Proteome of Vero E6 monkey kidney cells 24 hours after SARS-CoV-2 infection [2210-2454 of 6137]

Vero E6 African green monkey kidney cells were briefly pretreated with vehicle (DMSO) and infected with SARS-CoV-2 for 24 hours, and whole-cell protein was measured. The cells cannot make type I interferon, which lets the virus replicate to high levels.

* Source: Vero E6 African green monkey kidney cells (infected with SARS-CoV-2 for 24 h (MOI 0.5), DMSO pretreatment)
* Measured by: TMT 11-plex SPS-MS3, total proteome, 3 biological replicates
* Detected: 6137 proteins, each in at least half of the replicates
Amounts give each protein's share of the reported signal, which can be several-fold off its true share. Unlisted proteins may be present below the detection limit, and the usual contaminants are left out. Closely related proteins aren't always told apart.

| gene | description | share (%) |
| --- | --- | --- |
| TRRAP | Transformation/transcription domain associated protein | 0.016 |
| HNRNPA0 | Heterogeneous nuclear ribonucleoprotein A0 | 0.016 |
| A0A0D9R589 | Small ubiquitin-related modifier | 0.016 |
| RPLP1 | Ribosomal protein lateral stalk subunit P1 | 0.016 |
| CRELD2 | Cysteine rich with EGF like domains 2 | 0.016 |
| KIF23 | Kinesin-like protein | 0.016 |
| MYO5A | Myosin VA | 0.016 |
| EXOSC9 | Exosome component 9 | 0.016 |
| LAS1L | LAS1 like, ribosome biogenesis factor | 0.016 |
| CDC42BPB | CDC42 binding protein kinase beta | 0.016 |
| HPCAL1 | Hippocalcin like 1 | 0.016 |
| SCFD1 | Sec1 family domain containing 1 | 0.016 |
| THUMPD3 | THUMP domain containing 3 | 0.016 |
| PIEZO1 | Piezo-type mechanosensitive ion channel component | 0.016 |
| PSME2 | Proteasome activator subunit 2 | 0.016 |
| COX16 | Cytochrome c oxidase assembly factor COX16 | 0.016 |
| ADK | Adenosine kinase | 0.016 |
| TIMM10B | zf-Tim10_DDP domain-containing protein | 0.016 |
| MTA2 | Metastasis associated 1 family member 2 | 0.016 |
| AGPAT3 | 1-acylglycerol-3-phosphate O-acyltransferase 3 | 0.016 |
| SRP68 | Signal recognition particle subunit SRP68 | 0.016 |
| AKT1 | Non-specific serine/threonine protein kinase | 0.016 |
| PHC2 | Polyhomeotic homolog 2 | 0.016 |
| SNX4 | Sorting nexin 4 | 0.016 |
| NT5C2 | 5'-nucleotidase, cytosolic II | 0.016 |
| ATP5F1E | ATP synthase F1 subunit epsilon | 0.016 |
| STRN3 | Striatin 3 | 0.016 |
| RELCH | RAB11 binding and LisH domain, coiled-coil and HEAT repeat containing | 0.016 |
| A0A0D9QYV0 | RRM domain-containing protein | 0.015 |
| SH3KBP1 | SH3 domain containing kinase binding protein 1 | 0.015 |
| ADSL | Adenylosuccinate lyase | 0.015 |
| GNPAT | Dihydroxyacetone phosphate acyltransferase | 0.015 |
| TSTA3 | Tissue specific transplantation antigen P35B | 0.015 |
| CD63 | Tetraspanin | 0.015 |
| SLC2A1 | Solute carrier family 2 member 1 | 0.015 |
| CORO7 | Coronin | 0.015 |
| EEFSEC | Eukaryotic elongation factor, selenocysteine-tRNA specific | 0.015 |
| GLDC | Glycine cleavage system P protein | 0.015 |
| PDLIM7 | PDZ and LIM domain 7 | 0.015 |
| NDUFS2 | NADH:ubiquinone oxidoreductase core subunit S2 | 0.015 |
| A0A0D9SD24 | Ribosomal_L18e/L15P domain-containing protein | 0.015 |
| A0A0D9RJT5 | Nudix hydrolase domain-containing protein | 0.015 |
| WDR43 | WD repeat domain 43 | 0.015 |
| CAMLG | Calcium signal-modulating cyclophilin ligand | 0.015 |
| SH3GLB2 | SH3 domain containing GRB2 like, endophilin B2 | 0.015 |
| CCDC12 | Coiled-coil domain containing 12 | 0.015 |
| PARP9 | Poly(ADP-ribose) polymerase family member 9 | 0.015 |
| NDUFS7 | NADH:ubiquinone oxidoreductase core subunit S7 | 0.015 |
| HTATIP2 | HIV-1 Tat interactive protein 2 | 0.015 |
| VPS4A | vesicle-fusing ATPase | 0.015 |
| PTCD2 | Pentatricopeptide repeat domain 2 | 0.015 |
| RRAGB | Ras related GTP binding B | 0.015 |
| PLOD1 | Procollagen-lysine,2-oxoglutarate 5-dioxygenase 1 | 0.015 |
| TSR1 | TSR1 ribosome maturation factor | 0.015 |
| LSS | Terpene cyclase/mutase family member | 0.015 |
| TRAF2 | TNF receptor-associated factor | 0.015 |
| ASRGL1 | Asparaginase and isoaspartyl peptidase 1 | 0.015 |
| GSTK1 | Glutathione S-transferase kappa | 0.015 |
| FBXO22 | F-box protein 22 | 0.015 |
| COA7 | Cytochrome c oxidase assembly factor 7 (putative) | 0.015 |
| NECAP2 | NECAP endocytosis associated 2 | 0.015 |
| NDUFB9 | NADH:ubiquinone oxidoreductase subunit B9 | 0.015 |
| NEK7 | NIMA related kinase 7 | 0.015 |
| PARP3 | Poly [ADP-ribose] polymerase | 0.015 |
| ACOT13 | Acyl-CoA thioesterase 13 | 0.015 |
| ERLIN1 | ER lipid raft associated 1 | 0.015 |
| TRIM25 | Tripartite motif containing 25 | 0.015 |
| CTTNBP2NL | CTTNBP2 N-terminal like | 0.015 |
| RAD50 | Zinc-hook domain-containing protein | 0.015 |
| MTHFD2 | Uncharacterized protein | 0.015 |
| CC2D1A | Coiled-coil and C2 domain containing 1A | 0.015 |
| C12orf75 | Chromosome 12 open reading frame 75 | 0.015 |
| EMG1 | EMG1 N1-specific pseudouridine methyltransferase | 0.015 |
| TMF1 | TATA element modulatory factor 1 | 0.015 |
| ARMC10 | Armadillo repeat containing 10 | 0.015 |
| VDAC1 | Non-selective voltage-gated ion channel VDAC1 | 0.015 |
| CHM | Rab proteins geranylgeranyltransferase component A | 0.015 |
| SEC61A1 | SEC61 translocon alpha 1 subunit | 0.015 |
| PLCG1 | Phosphoinositide phospholipase C | 0.015 |
| FECH | Ferrochelatase | 0.015 |
| ERGIC1 | Endoplasmic reticulum-golgi intermediate compartment 1 | 0.015 |
| PBK | PDZ binding kinase | 0.015 |
| PCYT1B | Phosphate cytidylyltransferase 1, choline, beta | 0.015 |
| WASHC1 | WASH complex subunit 1 | 0.015 |
| TRIO | Trio Rho guanine nucleotide exchange factor | 0.015 |
| PTGES2 | Prostaglandin E synthase 2 | 0.015 |
| KATNB1 | Katanin p80 WD40 repeat-containing subunit B1 | 0.015 |
| DIAPH1 | Diaphanous related formin 1 | 0.015 |
| AATF | Apoptosis antagonizing transcription factor | 0.015 |
| SLC1A4 | Solute carrier family 1 member 4 | 0.015 |
| PIK3C2A | Phosphatidylinositol-4-phosphate 3-kinase catalytic subunit type 2 alpha | 0.015 |
| MRPS9 | Mitochondrial ribosomal protein S9 | 0.015 |
| TRAPPC8 | Trafficking protein particle complex 8 | 0.015 |
| ABCC1 | ATP binding cassette subfamily C member 1 | 0.015 |
| MBD2 | Methyl-CpG binding domain protein 2 | 0.015 |
| RAB3GAP1 | RAB3 GTPase activating protein catalytic subunit 1 | 0.015 |
| NOC4L | Nucleolar complex associated 4 homolog | 0.015 |
| RPP38 | Ribonuclease P/MRP subunit p38 | 0.015 |
| NLE1 | Notchless homolog 1 | 0.015 |
| CTSZ | Cathepsin Z | 0.015 |
| SH3D19 | SH3 domain containing 19 | 0.015 |
| CTBP2 | C-terminal-binding protein 2 | 0.015 |
| SAP30BP | SAP30 binding protein | 0.015 |
| CCDC137 | Coiled-coil domain containing 137 | 0.015 |
| RASSF2 | Ras association domain family member 2 | 0.015 |
| DLG5 | Discs large MAGUK scaffold protein 5 | 0.015 |
| RNMT | mRNA cap guanine-N7 methyltransferase | 0.015 |
| ADO | 2-aminoethanethiol dioxygenase | 0.015 |
| KIRREL1 | Kirre like nephrin family adhesion molecule 1 | 0.015 |
| SRRM1 | Serine and arginine repetitive matrix 1 | 0.015 |
| OAS3 | 2'-5'-oligoadenylate synthetase 3 | 0.015 |
| IPO4 | Importin 4 | 0.015 |
| C1GALT1 | Glycoprotein-N-acetylgalactosamine 3-beta-galactosyltransferase 1 | 0.015 |
| C18orf25 | Chromosome 18 open reading frame 25 | 0.015 |
| PSMB3 | Proteasome subunit beta | 0.015 |
| ABRAXAS2 | Abraxas 2, BRISC complex subunit | 0.015 |
| TRAP1 | TNF receptor associated protein 1 | 0.015 |
| A0A0D9RHE8 | MARCKS-related protein | 0.015 |
| TACO1 | Translational activator of cytochrome c oxidase I | 0.015 |
| DCTPP1 | dCTP pyrophosphatase 1 | 0.015 |
| ERAP1 | Aminopeptidase | 0.015 |
| MYO9B | Myosin IXB | 0.015 |
| ACOT9 | Acyl-CoA thioesterase 9 | 0.015 |
| A0A0D9RM87 | AMP-binding domain-containing protein | 0.015 |
| TOM1L1 | Target of myb1 like 1 membrane trafficking protein | 0.015 |
| EIF3J | Eukaryotic translation initiation factor 3 subunit J | 0.015 |
| DYNC1LI2 | Dynein light intermediate chain | 0.015 |
| CETN3 | Centrin 3 | 0.015 |
| MAGT1 | Magnesium transporter 1 | 0.015 |
| THOC6 | THO complex 6 | 0.015 |
| OSTF1 | Osteoclast stimulating factor 1 | 0.015 |
| NUF2 | NUF2 component of NDC80 kinetochore complex | 0.015 |
| PCID2 | PCI domain containing 2 | 0.015 |
| A0A0D9SDT2 | ATP synthase peripheral stalk subunit OSCP, mitochondrial | 0.015 |
| A0A0D9QUP3 | Nudix hydrolase domain-containing protein | 0.015 |
| UTP4 | UTP4 small subunit processome component | 0.015 |
| NOL6 | Nucleolar protein 6 | 0.015 |
| DNAJC5 | J domain-containing protein | 0.015 |
| C9orf78 | Chromosome 9 open reading frame 78 | 0.015 |
| UQCR10 | Ubiquinol-cytochrome c reductase, complex III subunit X | 0.015 |
| EML1 | EMAP like 1 | 0.015 |
| MED24 | Mediator complex subunit 24 | 0.015 |
| FADS3 | Fatty acid desaturase 3 | 0.015 |
| CST3 | Cystatin C | 0.015 |
| A0A0D9RX68 | PC4 domain-containing protein | 0.015 |
| ARIH2 | RBR-type E3 ubiquitin transferase | 0.015 |
| CPSF4 | Cleavage and polyadenylation specific factor 4 | 0.015 |
| GOLIM4 | Golgi integral membrane protein 4 | 0.015 |
| TIMM13 | Translocase of inner mitochondrial membrane 13 | 0.015 |
| RNASEH2A | Ribonuclease | 0.015 |
| SERPINB6 | Serpin family B member 6 | 0.015 |
| HABP4 | Hyaluronan binding protein 4 | 0.015 |
| A0A0D9S9T8 | Small nuclear ribonucleoprotein G | 0.015 |
| TBL3 | Transducin beta like 3 | 0.015 |
| ACTR2 | Actin-related protein 2 | 0.015 |
| METTL1 | tRNA (guanine-N(7)-)-methyltransferase | 0.015 |
| NUDCD2 | NudC domain containing 2 | 0.015 |
| RMDN3 | Regulator of microtubule dynamics 3 | 0.015 |
| CPNE2 | Copine 2 | 0.015 |
| PDHA2 | Pyruvate dehydrogenase E1 component subunit alpha | 0.015 |
| RARS2 | Arginyl-tRNA synthetase 2, mitochondrial | 0.015 |
| KDM1A | Lysine-specific histone demethylase | 0.015 |
| CRABP2 | Cellular retinoic acid binding protein 2 | 0.015 |
| ARHGEF12 | Rho guanine nucleotide exchange factor 12 | 0.015 |
| AGK | Acylglycerol kinase | 0.015 |
| CCDC22 | Coiled-coil domain containing 22 | 0.015 |
| HAVCR1 | Hepatitis A virus cellular receptor 1 | 0.015 |
| CHAC2 | Gamma-glutamylcyclotransferase | 0.015 |
| FAHD1 | Fumarylacetoacetate hydrolase domain containing 1 | 0.015 |
| CRYAB | Crystallin alpha B | 0.015 |
| HSD17B4 | Hydroxysteroid 17-beta dehydrogenase 4 | 0.015 |
| ELP3 | Elongator complex protein 3 | 0.015 |
| LAD1 | Ladinin-1 | 0.015 |
| BUD31 | BUD31 homolog | 0.015 |
| NOTCH2 | Notch receptor 2 | 0.015 |
| IRGQ | Immunity related GTPase Q | 0.015 |
| ITGA2 | Integrin subunit alpha 2 | 0.015 |
| POLR1B | DNA-directed RNA polymerase subunit beta | 0.015 |
| RCC1 | Regulator of chromosome condensation 1 | 0.015 |
| YAP1 | Yes associated protein 1 | 0.015 |
| DNASE1L1 | Deoxyribonuclease | 0.015 |
| PDPK1 | 3-phosphoinositide dependent protein kinase 1 | 0.015 |
| MPDU1 | Mannose-P-dolichol utilization defect 1 | 0.015 |
| HBS1L | HBS1 like translational GTPase | 0.015 |
| ZNF598 | Zinc finger protein 598 | 0.015 |
| MYO1C | Myosin IC | 0.015 |
| SRSF3 | Serine and arginine rich splicing factor 3 | 0.015 |
| BZW2 | Basic leucine zipper and W2 domains 2 | 0.015 |
| EXOC7 | Exocyst complex component 7 | 0.015 |
| SPG21 | SPG21 abhydrolase domain containing, maspardin | 0.015 |
| PABPC1 | Polyadenylate-binding protein | 0.015 |
| SMARCA2 | SWI/SNF related, matrix associated, actin dependent regulator of chromatin, subfamily a, member 2 | 0.015 |
| MRPS35 | Mitochondrial ribosomal protein S35 | 0.015 |
| HEXA | Beta-hexosaminidase | 0.015 |
| CC2D1B | Coiled-coil and C2 domain containing 1B | 0.015 |
| POLR1C | RNA polymerase I and III subunit C | 0.015 |
| KPNA2 | Importin subunit alpha | 0.015 |
| NDUFAF1 | NADH:ubiquinone oxidoreductase complex assembly factor 1 | 0.015 |
| CSTF1 | Cleavage stimulation factor subunit 1 | 0.015 |
| C1QBP | Complement C1q binding protein | 0.015 |
| METTL9 | Methyltransferase like 9 | 0.015 |
| ASAP1 | ArfGAP with SH3 domain, ankyrin repeat and PH domain 1 | 0.015 |
| PXN | Paxillin | 0.015 |
| PSMB6 | Proteasome subunit beta | 0.015 |
| NCEH1 | Neutral cholesterol ester hydrolase 1 | 0.015 |
| PPHLN1 | Periphilin 1 | 0.015 |
| ZNF318 | Zinc finger protein 318 | 0.015 |
| ACTL6A | Actin like 6A | 0.015 |
| A0A0D9S8X0 | Protein kinase domain-containing protein | 0.015 |
| TRNT1 | tRNA nucleotidyl transferase 1 | 0.015 |
| SUSD5 | Sushi domain containing 5 | 0.014 |
| ERO1A | Endoplasmic reticulum oxidoreductase 1 alpha | 0.014 |
| GIPC1 | GIPC PDZ domain containing family member 1 | 0.014 |
| AAK1 | AP2 associated kinase 1 | 0.014 |
| FOSL2 | FOS like 2, AP-1 transcription factor subunit | 0.014 |
| ITPA | Inosine triphosphate pyrophosphatase | 0.014 |
| NXF1 | Nuclear RNA export factor 1 | 0.014 |
| RPS14 | Ribosomal protein S14 | 0.014 |
| ANAPC7 | Anaphase promoting complex subunit 7 | 0.014 |
| WASF2 | WASP family member 2 | 0.014 |
| RAB9A | RAB9A, member RAS oncogene family | 0.014 |
| CMPK1 | UMP-CMP kinase | 0.014 |
| ABR | ABR activator of RhoGEF and GTPase | 0.014 |
| PYM1 | PYM homolog 1, exon junction complex associated factor | 0.014 |
| A0A0D9RTH6 | Large ribosomal subunit protein bL19m | 0.014 |
| PMM2 | Phosphomannomutase | 0.014 |
| USP22 | Ubiquitin carboxyl-terminal hydrolase | 0.014 |
| DDRGK1 | DDRGK domain containing 1 | 0.014 |
| TRIM47 | Tripartite motif containing 47 | 0.014 |
| MCM5 | DNA helicase | 0.014 |
| DNAJB4 | DnaJ heat shock protein family (Hsp40) member B4 | 0.014 |
| DICER1 | Dicer 1, ribonuclease III | 0.014 |
| SGPL1 | Sphingosine-1-phosphate lyase 1 | 0.014 |
| PPAT | Amidophosphoribosyltransferase | 0.014 |
| PAK4 | Non-specific serine/threonine protein kinase | 0.014 |
| EARS2 | Glutamyl-tRNA synthetase 2, mitochondrial | 0.014 |
| MDC1 | Mediator of DNA damage checkpoint 1 | 0.014 |
| ATG4B | Cysteine protease | 0.014 |
| TTC5 | Tetratricopeptide repeat domain 5 | 0.014 |
| INPP5F | Inositol polyphosphate-5-phosphatase F | 0.014 |
| RANBP1 | RanBD1 domain-containing protein | 0.014 |
| HDAC2 | Histone deacetylase 2 | 0.014 |
| RSC1A1 | Regulator of solute carriers 1 | 0.014 |
| ADAM9 | ADAM metallopeptidase domain 9 | 0.014 |
| THEM4 | Thioesterase superfamily member 4 | 0.014 |